Photosystem I reaction center subunit IV (OsJ_24033) in Oryza sativa

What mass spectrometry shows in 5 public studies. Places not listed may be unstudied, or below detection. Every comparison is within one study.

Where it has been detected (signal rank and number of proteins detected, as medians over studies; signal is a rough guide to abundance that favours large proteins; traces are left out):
* leaf	rank 310 of 7700 (4 studies, 27 to 6100)

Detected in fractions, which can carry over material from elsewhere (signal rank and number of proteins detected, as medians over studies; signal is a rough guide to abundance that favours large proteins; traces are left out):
* chloroplasts, membranes	rank 30 of 440 (1 study)

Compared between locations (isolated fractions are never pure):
* seed vs leaf, in Oryza sativa: 54-fold lower (n=3)